== STUM – Protein stum homolog in Homo sapiens [Q69YW2] ==

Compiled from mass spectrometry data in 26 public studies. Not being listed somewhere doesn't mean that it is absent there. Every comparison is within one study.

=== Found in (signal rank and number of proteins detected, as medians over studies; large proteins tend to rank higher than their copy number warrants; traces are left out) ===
- substantia nigra — no. 570 of 3200 (2 studies, 460 to 670)
- perirhinal cortex — no. 780 of 4900 (1 study)
- CA1 region of hippocampus — no. 860 of 5300 (1 study)
- entorhinal cortex — no. 840 of 4800 (1 study)
- temporal cortex — no. 1600 of 5300 (1 study)
- hippocampus — no. 1500 of 4800 (3 studies, 930 to 2800)
- cerebral cortex — no. 1700 of 4700 (4 studies, 1000 to 2600)
- white matter — no. 1100 of 2000 (2 studies, 890 to 1300)
- brain — no. 2000 of 4700 (3 studies, 1700 to 2700)
- frontal cortex — no. 2200 of 4200 (2 studies, 860 to 3500)
- cortical organoids — no. 2700 of 6100 (1 study)
- premotor cortex — no. 2200 of 3700 (1 study)
- iPSC-derived neurons — no. 5100 of 7500 (2 studies, 4600 to 5500)
- COR-L24 cells — no. 5700 of 8500 (1 study)

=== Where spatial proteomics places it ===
- plasma membrane — iNeurons

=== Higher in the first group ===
- 10-week cortical organoids differentiated from human induced pluripotent stem cells vs human induced pluripotent stem cells (UCLiOO017-A-1 line); cortical organoids (IDMA medium) vs undifferentiated iPSCs: quantified only in IDMA organoid (n=3)
- 10-week cortical organoids differentiated from human induced pluripotent stem cells vs human induced pluripotent stem cells (UCLiOO017-A-1 line); cortical organoids (BrainPhys medium) vs undifferentiated iPSCs: quantified only in BrainPhys organoid (n=3)
- human EW-3 Ewing sarcoma cells with doxycycline-inducible EWSR1-ERG shRNA; doxycycline-induced EWSR1-ERG knockdown vs untreated: 2.6× (n=3)
- human KOLF2.1J iPSCs differentiated into neurons in culture; day 7 of neuronal differentiation vs undifferentiated iPSCs: quantified only in day 7 (n=5)
- human KOLF2.1J iPSCs differentiated into neurons in culture; day 10 of neuronal differentiation vs undifferentiated iPSCs: quantified only in day 10 (n=5)
- human KOLF2.1J iPSCs differentiated into neurons in culture; day 14 of neuronal differentiation vs undifferentiated iPSCs: quantified only in day 14 (n=5)
- human KOLF2.1J iPSCs differentiated into neurons in culture; day 21 of neuronal differentiation vs undifferentiated iPSCs: quantified only in day 21 (n=5)

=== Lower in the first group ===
- adrenal gland tissue from children; adrenocortical tumour vs normal adrenal tissue: 1.8× (n=32)
- human CHLA-10 Ewing sarcoma cells with doxycycline-inducible EWSR1-FLI1 shRNA; doxycycline-induced EWSR1-FLI1 knockdown vs untreated: 4.7× (n=3)
- early-stage non-small cell lung cancer tumours; squamous cell carcinoma vs adenocarcinoma: 1.5× (n=32)
- early-stage non-small cell lung cancer tumours; large cell carcinoma vs adenocarcinoma: 1.6× (n=22)
- laser-microdissected formalin-fixed post-mortem human brain tissue; MS chronic inactive lesion vs control white matter: quantified only in control white matter (n=3)

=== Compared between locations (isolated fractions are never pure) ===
- extracellular vesicles isolated by density gradient from postmortem brain tissue of individuals with Alzheimer's disease; density fraction 7 (mitochondria-enriched EVs) vs fraction 4 (endo-lysosomal-enriched EVs): 2.1× lower (n=8)
- cortical brain tissue of healthy adult humans; isolated cerebral vessels vs bulk cortical tissue: 4.2× lower (n=4)